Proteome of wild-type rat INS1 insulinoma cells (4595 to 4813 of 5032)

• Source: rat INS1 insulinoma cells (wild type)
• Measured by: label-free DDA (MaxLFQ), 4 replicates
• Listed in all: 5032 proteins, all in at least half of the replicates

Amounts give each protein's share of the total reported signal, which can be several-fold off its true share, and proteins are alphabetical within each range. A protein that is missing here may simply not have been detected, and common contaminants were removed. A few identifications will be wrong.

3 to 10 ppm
A0A0G2K961; A0JPQ7 (Uncharacterized protein C19orf47 homolog); Agtpbp1 (Cytosolic carboxypeptidase 1); Akt2 (RAC-beta serine/threonine-protein kinase); Als2 (Alsin); Ankrd11 (Ankyrin repeat domain-containing protein 11); Araf (Serine/threonine-protein kinase A-Raf); Arf2 (ADP-ribosylation factor 2); Atp5pf (ATP synthase peripheral stalk subunit F6, mitochondrial); Bhmt (Betaine--homocysteine S-methyltransferase 1); Bloc1s3 (Biogenesis of lysosome-related organelles complex 1 subunit 3); Borcs6 (BLOC-1-related complex subunit 6); Cbll1 (E3 ubiquitin-protein ligase Hakai); Ccdc174 (Coiled-coil domain-containing protein 174); Ccm2 (CCM2 scaffold protein); Cenpc (Centromere protein C); Chd7 (Chromodomain-helicase-DNA-binding protein 7); Cnot4 (CCR4-NOT transcription complex subunit 4); Ctif (Cap binding complex dependent translation initiation factor); Dicer1 (ribonuclease III); Eaf1 (ELL associated factor 1); Elp6 (Elongator complex protein 6); Ercc2 (DNA 5'-3' helicase); Esyt3 (Extended synaptotagmin-3); Fbxo3 (F-box only protein 3); Fig4; Flad1; Fmc1 (Protein FMC1 homolog).
Fstl5 (Follistatin-like 5); Galns (N-acetylgalactosamine-6-sulfatase); Gpx4 (Phospholipid hydroperoxide glutathione peroxidase); Gstt2 (Glutathione S-transferase theta-2); Gtf2a1 (Transcription initiation factor IIA subunit 1); Hdgfl3 (Hepatoma-derived growth factor-related protein 3); Homer3 (Homer protein homolog 3); Hsd17b7 (3-keto-steroid reductase/17-beta-hydroxysteroid dehydrogenase 7); Ift27 (Intraflagellar transport 27); Irak1 (Interleukin-1 receptor-associated kinase 1); Irf2bpl (Probable E3 ubiquitin-protein ligase IRF2BPL); Itga6 (Integrin subunit alpha 6); Kank2 (KN motif and ankyrin repeat domain-containing protein 2); Katna1 (Katanin p60 ATPase-containing subunit A1); Lig4 (DNA ligase); Mcrip2 (MAPK regulated co-repressor interacting protein 2); Med25 (Mediator of RNA polymerase II transcription subunit 25); Mief1 (Mitochondrial dynamics protein MID51); Mipep (Mitochondrial intermediate peptidase); Mrpl55 (Mitochondrial ribosomal protein L55); Msto1 (Protein misato homolog 1); Mtrf1 (Mitochondrial translation release factor 1); Myo1e (Unconventional myosin-Ie); Nbr1 (Next to BRCA1 gene 1 protein); Nuf2 (Kinetochore protein Nuf2); Oscp1 (Protein OSCP1); P4ha2 (Prolyl 4-hydroxylase subunit alpha 2); Paxip1 (PAX-interacting protein 1).
Phactr1 (Phosphatase and actin regulator 1); Pja2 (E3 ubiquitin-protein ligase Praja-2); Pou2f1 (POU domain, class 2, transcription factor 1); Pygl (Glycogen phosphorylase, liver form); Rbsn (Rabenosyn, RAB effector); Rfx2 (DNA-binding protein RFX2); Rp2 (Protein XRP2); Sesn2 (Sestrin 2); Sestd1 (SEC14 domain and spectrin repeat-containing protein 1); Sh2b2 (SH2B adapter protein 2); Sirt6; Slc37a4 (Solute carrier family 37 (Glucose-6-phosphate transporter), member 4); Slmap (Sarcolemmal membrane-associated protein); Smc6 (Structural maintenance of chromosomes protein 6); Smg9 (Nonsense-mediated mRNA decay factor SMG9); Snap91 (Clathrin coat assembly protein AP180); Sts (Steryl-sulfatase); Tbc1d1 (TBC1 domain family member 1); Timm23 (Mitochondrial import inner membrane translocase subunit Tim23); Tm6sf2 (Transmembrane 6 superfamily member 2); Tmem131 (Transmembrane protein 131); Tsen54 (tRNA splicing endonuclease subunit 54); Ube4a (Ubiquitin conjugation factor E4 A); Wdr89 (WD repeat-containing protein 89); Xpnpep3 (Xaa-Pro aminopeptidase 3); Zbtb21 (Zinc finger and BTB domain containing 21); Zfp592 (Zinc finger protein 592); Znf652 (Zinc finger protein 652).

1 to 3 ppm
A0A0G2JYJ6; Abcb8 (Mitochondrial potassium channel ATP-binding subunit); Abhd4 ((Lyso)-N-acylphosphatidylethanolamine lipase); Acot13 (Acyl-CoA thioesterase 13); Actr8 (Actin related protein 8); Alg11 (GDP-Man:Man(3)GlcNAc(2)-PP-Dol alpha-1,2-mannosyltransferase); Alkbh7 (Alpha-ketoglutarate-dependent dioxygenase alkB homolog 7, mitochondrial); Anapc4 (Anaphase-promoting complex subunit 4); Anks4b; Ap3s1 (Adaptor related protein complex 3 subunit sigma 1); Arl14ep (ARL14 effector protein); Armcx4 (Armadillo repeat containing, X-linked 4); Arsa (Arylsulfatase A); Atpaf1 (ATP synthase mitochondrial F1 complex assembly factor 1); B4galt1 (Beta-1,4-galactosyltransferase); Bacc1 (BPTF-associated chromatin complex component 1); Bace1 (Beta-secretase 1); Brd8 (Bromodomain-containing protein 8); C10h5orf15 (Similar to human chromosome 5 open reading frame 15); Cabin1 (Calcineurin-binding protein cabin-1); Carmil1 (Capping protein regulator and myosin 1 linker 1); Ccdc92 (Coiled-coil domain containing 92); Cdc20 (Cell division cycle protein 20 homolog); Cdc27 (Cell division cycle protein 27 homolog); Cdhr2 (Cadherin-related family member 2); Chd1l (Chromodomain-helicase-DNA-binding protein 1-like); Ckap2l (Cytoskeleton associated protein 2-like); Clmn (Calmin); Clybl (Citramalyl-CoA lyase, mitochondrial).
Cog6 (Conserved oligomeric Golgi complex subunit 6); Commd7 (COMM domain containing 7); Cyld (Ubiquitin carboxyl-terminal hydrolase CYLD); Dab2ip (Disabled homolog 2-interacting protein); Dhrs13; Dvl2 (Dishevelled segment polarity protein 2); Efcab7; Elf2 (E74 like ETS transcription factor 2); Ell2 (Elongation factor for RNA polymerase II 2); Eogt (EGF domain-specific O-linked N-acetylglucosamine transferase); Ezh2 ([histone H3]-lysine(27) N-trimethyltransferase); Fbxo38 (F-box protein 38); Foxp1 (Forkhead box protein P1); Glrx (Glutaredoxin-1); GLTP (Glycolipid transfer protein); Gmppa (Mannose-1-phosphate guanylyltransferase regulatory subunit alpha); Gmpr2 (GMP reductase); Gpatch4 (G patch domain-containing protein 4); Gtf2h3 (General transcription factor IIH subunit 3); Gxylt1 (Glucoside xylosyltransferase 1); Haus1 (HAUS augmin-like complex subunit 1); Haus5 (HAUS augmin-like complex, subunit 5); Hexd (Hexosaminidase D); Hira (Protein HIRA); Hpgd (15-hydroxyprostaglandin dehydrogenase [NAD(+)]); Hsf1 (Heat shock transcription factor 1); Ino80e (INO80 complex subunit E); Kctd1 (BTB/POZ domain-containing protein KCTD1); Kctd14 (Potassium channel tetramerization domain containing 14).
Kctd17 (Potassium channel tetramerization domain containing 17); Kctd3 (Potassium channel tetramerization domain containing 3); Khk (Ketohexokinase); Klc3 (Kinesin light chain 3); LOC100911274; Maco1 (Macoilin); Map3k2 (mitogen-activated protein kinase kinase kinase); Map3k20 (Mitogen-activated protein kinase kinase kinase 20); Mapk10 (Mitogen-activated protein kinase 10); Med16 (Mediator of RNA polymerase II transcription subunit 16); Med20 (Mediator of RNA polymerase II transcription subunit 20); Micu2 (Calcium uptake protein 2, mitochondrial); Mindy3 (Ubiquitin carboxyl-terminal hydrolase MINDY); Mlf2 (Myeloid leukemia factor 2); Myo15b (Myosin XVB); Nap1l3 (Nucleosome assembly protein 1-like 3); Nat1 (Arylamine N-acetyltransferase 1); Ncald (Neurocalcin-delta); Ncoa1 (Nuclear receptor coactivator); Necap2 (Adaptin ear-binding coat-associated protein 2); Neo1 (Neogenin); Nqo1 (NAD(P)H dehydrogenase [quinone] 1); Nrcam (Neuronal cell adhesion molecule); Nrde2 (NRDE-2, necessary for RNA interference, domain containing); Nvl (Nuclear VCP-like); Osbpl10 (Oxysterol-binding protein); Osbpl7 (Oxysterol-binding protein); Otud7b; Pak1ip1.
Pde6d (Retinal rod rhodopsin-sensitive cGMP 3',5'-cyclic phosphodiesterase subunit delta); Plk1 (Serine/threonine-protein kinase PLK1); Plxna3 (Plexin-A3); Polrmt (DNA-directed RNA polymerase); Ppip5k1 (Inositol hexakisphosphate and diphosphoinositol-pentakisphosphate kinase 1); Ppp1r13l (Protein phosphatase 1, regulatory subunit 13 like); Psen2/Psen1 (Presenilin-2); Pum2 (Pumilio RNA-binding family member 2); PVR; Rimbp2 (RIMS-binding protein 2); Rnaseh2a (Ribonuclease H2 subunit A); Rnf220 (E3 ubiquitin-protein ligase RNF220); Rnf25 (Ring finger protein 25); Rnf31 (RBR-type E3 ubiquitin transferase); Rpp25l; Scly (Selenocysteine lyase); Sgsm2 (Small G protein signaling modulator 2); Sigirr (Single Ig IL-1-related receptor); Slc16a1 (Monocarboxylate transporter 1); Slc38a4 (Sodium-coupled neutral amino acid transporter 4); Slc7a6 (Y+L amino acid transporter 2); Sra1 (Steroid receptor RNA activator 1); Stbd1 (Starch-binding domain-containing protein 1); Stk11 (Serine/threonine-protein kinase STK11); Taco1 (Translational activator of cytochrome c oxidase 1); Tbrg1 (Transforming growth factor beta regulator 1); Tmf1 (TATA element modulatory factor 1); Tnks (Poly [ADP-ribose] polymerase); Tox3 (TOX high mobility group box family member 3).
Tprg1l (Tumor protein p63-regulated gene 1-like protein); Traf2 (TNF receptor-associated factor); Trappc8 (Trafficking protein particle complex subunit 8); Trim32 (E3 ubiquitin-protein ligase TRIM32); Tysnd1 (Peroxisomal leader peptide-processing protease); Unc119 (Protein unc-119 homolog A); Use1 (Vesicle transport protein USE1); Usp34 (ubiquitinyl hydrolase 1); Usp36 (Ubiquitin carboxyl-terminal hydrolase); Vezf1 (Vascular endothelial zinc finger 1); Wbp4 (WW domain-binding protein 4); Wdr20 (WD repeat-containing protein 20); Wwp2; Xaf1 (XIAP associated factor 1); Yeats2 (YEATS domain containing 2); Yipf4 (Protein YIPF4); Zfp869 (Zinc finger protein 869); Znf740 (Zinc finger protein 740); Znrf2 (E3 ubiquitin-protein ligase ZNRF2).